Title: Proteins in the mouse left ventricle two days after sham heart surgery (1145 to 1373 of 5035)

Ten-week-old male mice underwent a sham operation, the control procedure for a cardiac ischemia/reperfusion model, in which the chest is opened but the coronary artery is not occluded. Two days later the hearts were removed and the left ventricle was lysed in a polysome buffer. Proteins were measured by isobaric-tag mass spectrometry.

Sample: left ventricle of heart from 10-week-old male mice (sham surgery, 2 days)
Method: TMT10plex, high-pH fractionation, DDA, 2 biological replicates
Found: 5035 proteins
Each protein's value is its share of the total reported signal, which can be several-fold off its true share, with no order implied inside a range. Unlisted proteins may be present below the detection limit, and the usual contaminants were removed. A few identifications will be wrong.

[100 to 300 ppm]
ATP-binding cassette sub-family F member 3 (Abcf3); Angiotensin-converting enzyme (Ace); Long-chain-fatty-acid--CoA ligase 6 (Acsl6); Alcohol dehydrogenase 1 (Adh1); Mitochondrial inner membrane m-AAA protease component AFG3L1 (Afg3l1); Afamin (Afm); Ferroptosis suppressor protein 1 (Aifm2); AMP deaminase 3 (Ampd3); Apoptosis inhibitor 5 (Api5); ADP-ribosylation factor 3 (Arf3); ADP-ribosylation factor GTPase-activating protein 2 (Arfgap2); Brefeldin A-inhibited guanine nucleotide-exchange protein 2 (Arfgef2); Actin-related protein 2/3 complex subunit 1A (Arpc1a); Plasma membrane calcium-transporting ATPase 1 (Atp2b1); BAG family molecular chaperone regulator 3 (Bag3); Large proline-rich protein BAG6 (Bag6); B-cell receptor-associated protein 29 (Bcap29); Mitochondrial chaperone BCS1 (Bcs1l); Biglycan (Bgn); Flavin reductase (NADPH) (Blvrb); Complement component C8 alpha chain (C8a); Carbonic anhydrase 1 (Ca1); Calcium-binding protein 39 (Cab39); Multifunctional protein CAD (Cad); Calpain small subunit 1 (Capns1); Caprin-1 (Caprin1); Cysteine--tRNA ligase, cytoplasmic (Cars1); Carbonyl reductase [NADPH] 2 (Cbr2).
CD151 antigen (Cd151); Serine/threonine-protein kinase MRCK beta (Cdc42bpb); Complement factor I (Cfi); Cofilin-1 (Cfl1); Chromodomain-helicase-DNA-binding protein 4 (Chd4); Calcineurin B homologous protein 1 (Chp1); CCR4-NOT transcription complex subunit 1 (Cnot1); Coatomer subunit gamma-1 (Copg1); COP9 signalosome complex subunit 3 (Cops3); COP9 signalosome complex subunit 6 (Cops6); Coronin-1A (Coro1a); Coronin-1B (Coro1b); Coronin-1C (Coro1c); Copine-1 (Cpne1); CTP synthase 1 (Ctps1); Cathepsin B (Ctsb); NADH-cytochrome b5 reductase 1 (Cyb5r1); Dephospho-CoA kinase domain-containing protein (Dcakd); Dynactin subunit 2 (Dctn2); Trans-1,2-dihydrobenzene-1,2-diol dehydrogenase (Dhdh); Dehydrogenase/reductase SDR family member 7B (Dhrs7b); Dehydrogenase/reductase SDR family member 7C (Dhrs7c); Enoyl-CoA hydratase domain-containing protein 2, mitochondrial (Echdc2); 116 kDa U5 small nuclear ribonucleoprotein component (Eftud2); Epidermal growth factor receptor (Egfr); Peroxisomal bifunctional enzyme (Ehhadh); Eukaryotic translation initiation factor 3 subunit D (Eif3d); Eukaryotic translation initiation factor 3 subunit E (Eif3e).
Eukaryotic translation initiation factor 3 subunit G (Eif3g); Elongin-C (Eloc); Gamma-enolase (Eno2); serine (or cysteine) peptidase inhibitor, (ENSMUSP00000021506.5); ribophorin II (ENSMUSP00000029171.5); ELKS/RAB6-interacting/CAST family member 1 (ENSMUSP00000032279.5); cytidine monophospho-N-acetylneuraminic acid sy (ENSMUSP00000032419.8); ATP-binding cassette, sub-family C (CFTR/MRP), (ENSMUSP00000033123.6); sorting nexin 1 (ENSMUSP00000034946.8); DEAD (Asp-Glu-Ala-Asp) box polypeptide 17 (ENSMUSP00000055535.6); NAD kinase 2, mitochondrial (ENSMUSP00000068318.4); transmembrane protein 143 (ENSMUSP00000070405.7); ECSIT signalling integrator (ENSMUSP00000096537.3); LPS-responsive beige-like anchor (ENSMUSP00000103261.1); melanoma inhibitory activity 3 (ENSMUSP00000104786.3); CLIP associating protein 2 (ENSMUSP00000107469.2); four and a half LIM domains 1 (ENSMUSP00000110420.2); Rho guanine nucleotide exchange factor (GEF) 1 (ENSMUSP00000113771.1); predicted gene 20425 (ENSMUSP00000127808.1); RAB12, member RAS oncogene family (ENSMUSP00000128645.1); nucleosome assembly protein 1-like 4 (ENSMUSP00000146474.1); bisphosphate 3'-nucleotidase 1 (ENSMUSP00000147674.1); Epidermal growth factor receptor substrate 15-like 1 (Eps15l1); Endoplasmic reticulum aminopeptidase 1 (Erap1); Endoplasmic reticulum resident protein 29 (Erp29); Extended synaptotagmin-2 (Esyt2); Eukaryotic peptide chain release factor subunit 1 (Etf1); Fructose-1,6-bisphosphatase isozyme 2 (Fbp2).
NADPH:adrenodoxin oxidoreductase, mitochondrial (Fdxr); Peptidyl-prolyl cis-trans isomerase FKBP5 (Fkbp5); Fructosamine-3-kinase (Fn3k); Fascin (Fscn1); Ferritin heavy chain (Fth1); Gamma-glutamylcyclotransferase (Ggct); Growth hormone-inducible transmembrane protein (Ghitm); Gap junction alpha-1 protein (Gja1); Guanine nucleotide-binding protein G(o) subunit alpha (Gnao1); Golgin subfamily A member 2 (Golga2); Glutathione peroxidase 3 (Gpx3); Eukaryotic peptide chain release factor GTP-binding subunit ERF3A (Gspt1); Glutathione reductase, mitochondrial (Gsr); Glutathione S-transferase Mu 7 (Gstm7); Guanylate cyclase soluble subunit beta-1 (Gucy1b1); Interferon-induced very large GTPase 1 (Gvin1); Histone H4 (H4c1); Histidine--tRNA ligase, mitochondrial (Hars2); Host cell factor 1 (Hcfc1); Protein-cysteine N-palmitoyltransferase HHAT-like protein (Hhatl); Heterogeneous nuclear ribonucleoprotein A/B (Hnrnpab); Heterogeneous nuclear ribonucleoprotein U-like protein 1 (Hnrnpul1); Homer protein homolog 1 (Homer1); Estradiol 17-beta-dehydrogenase 11 (Hsd17b11); (3R)-3-hydroxyacyl-CoA dehydrogenase (Hsd17b8); Heat shock-related 70 kDa protein 2 (Hspa2); Protein HTATIP2 (Htatip2); Importin-7 (Ipo7).
Iron-sulfur cluster assembly 1 homolog, mitochondrial (Isca1); Iron-sulfur cluster assembly 2 homolog, mitochondrial (Isca2); Iron-sulfur cluster assembly enzyme ISCU (Iscu); Intersectin-1 (Itsn1); Kinesin-like protein KIF1C (Kif1c); Kynurenine--oxoglutarate transaminase 1 (Kyat1); Lysosome-associated membrane glycoprotein 1 (Lamp1); Glutathione S-transferase LANCL1 (Lancl1); La-related protein 1 (Larp1); Lysocardiolipin acyltransferase 1 (Lclat1); Plastin-2 (Lcp1); Probable D-lactate dehydrogenase, mitochondrial (Ldhd); LIM and cysteine-rich domains protein 1 (Lmcd1); Acyl-protein thioesterase 1 (Lypla1); Dual specificity mitogen-activated protein kinase kinase 2 (Map2k2); Dual specificity mitogen-activated protein kinase kinase 3 (Map2k3); Magnesium-dependent phosphatase 1 (Mdp1); Enoyl-[acyl-carrier-protein] reductase, mitochondrial (Mecr); Mitofusin-2 (Mfn2); Large ribosomal subunit protein mL46 (Mrpl46); Small ribosomal subunit protein mS22 (Mrps22); Large ribosomal subunit protein mL65 (Mrps30); Small ribosomal subunit protein mS31 (Mrps31); Myotubularin (Mtm1); Serine/threonine-protein kinase mTOR (Mtor); N-alpha-acetyltransferase 25, NatB auxiliary subunit (Naa25); NEDD8-activating enzyme E1 regulatory subunit (Nae1); BOS complex subunit NCLN (Ncln).
NADH dehydrogenase [ubiquinone] 1 alpha subcomplex subunit 3 (Ndufa3); NADH dehydrogenase [ubiquinone] 1 alpha subcomplex assembly factor 2 (Ndufaf2); Protein Niban 1 (Niban1); Nitric oxide synthase 3 (Nos3); Nucleophosmin (Npm1); Nardilysin (Nrdc); Cytosolic purine 5'-nucleotidase (Nt5c2); NEDD8 ultimate buster 1 (Nub1); Nuclear mitotic apparatus protein 1 (Numa1); Nuclear transport factor 2 (Nutf2); Optineurin (Optn); Palladin (Palld); Presenilin-associated rhomboid-like protein, mitochondrial (Parl); cGMP-dependent 3',5'-cyclic phosphodiesterase (Pde2a); Peptide deformylase, mitochondrial (Pdf); Pyridoxal-dependent decarboxylase domain-containing protein 1 (Pdxdc1); Platelet endothelial cell adhesion molecule (Pecam1); Phosphoacetylglucosamine mutase (Pgm3); Glycerol-3-phosphate phosphatase (Pgp); Pleckstrin homology-like domain family B member 1 (Phldb1); Phosphatidylinositol-binding clathrin assembly protein (Picalm); Phosphomannomutase 2 (Pmm2); Calcium-independent phospholipase A2-gamma (Pnpla8); Serum paraoxonase/lactonase 3 (Pon3); Phosphopantothenate--cysteine ligase (Ppcs); Protein arginine N-methyltransferase 1 (Prmt1); Pre-mRNA-processing-splicing factor 8 (Prpf8); Proteasome subunit alpha type-1 (Psma1).
Proteasome subunit beta type-2 (Psmb2); Proteasome subunit beta type-7 (Psmb7); Rab GTPase-activating protein 1 (Rabgap1); Ras-interacting protein 1 (Rasip1); Retinol dehydrogenase 14 (Rdh14); Antiviral innate immune response receptor RIG-I (Rigi); Large ribosomal subunit protein uL11 (Rpl12); Large ribosomal subunit protein eL15 (Rpl15); Large ribosomal subunit protein uL22 (Rpl17); Large ribosomal subunit protein uL14 (Rpl23); Large ribosomal subunit protein uL24 (Rpl26); Large ribosomal subunit protein eL27 (Rpl27); Large ribosomal subunit protein uL6 (Rpl9); Small ribosomal subunit protein uS11 (Rps14); Small ribosomal subunit protein uS10 (Rps20); Small ribosomal subunit protein eS25 (Rps25); Ras-related protein R-Ras2 (Rras2); RUN and FYVE domain-containing protein 1 (Rufy1); Serine--tRNA ligase, mitochondrial (Sars2); Sec1 family domain-containing protein 1 (Scfd1); Protein SCO1 homolog, mitochondrial (Sco1); Protein scribble homolog (Scrib); Secernin-3 (Scrn3); Protein transport protein Sec16A (Sec16a); Septin-8 (Septin8); Plasma protease C1 inhibitor (Serping1); Protein SET (Set); Alpha-sarcoglycan (Sgca).
Delta-sarcoglycan (Sgcd); Endophilin-B1 (Sh3glb1); Spermine synthase (Sms); Superoxide dismutase [Cu-Zn] (Sod1); C-Jun-amino-terminal kinase-interacting protein 4 (Spag9); Spartin (Spart); SPRY domain-containing protein 4 (Spryd4); Stomatin (Stom); Serine-threonine kinase receptor-associated protein (Strap); Striatin-3 (Strn3); SUN domain-containing protein 2 (Sun2); Threonine--tRNA ligase 2, cytoplasmic (Tars3); Mitochondrial import inner membrane translocase subunit Tim9 (Timm9); Transmembrane protein 126A (Tmem126a); Transportin-1 (Tnpo1); Tensin-2 (Tns2); Target of Myb1 membrane trafficking protein (Tom1); Transformer-2 protein homolog beta (Tra2b); Tetratricopeptide repeat protein 7B (Ttc7b); Titin (Ttn); Transthyretin (Ttr); Tubulin alpha-8 chain (Tuba8); Tubulin beta-4B chain (Tubb4b); NEDD8-activating enzyme E1 catalytic subunit (Uba3); Ubiquitin-like modifier-activating enzyme 6 (Uba6); Ubiquitin-conjugating enzyme E2 K (Ube2k); UBX domain-containing protein 6 (Ubxn6); Ufm1-specific protease 2 (Ufsp2).
Cytochrome b-c1 complex subunit 9 (Uqcr10); Vacuolar protein sorting-associated protein 26A (Vps26a); Vacuolar protein-sorting-associated protein 36 (Vps36); 14-3-3 protein beta/alpha (Ywhab); Zinc finger CCCH domain-containing protein 15 (Zc3h15).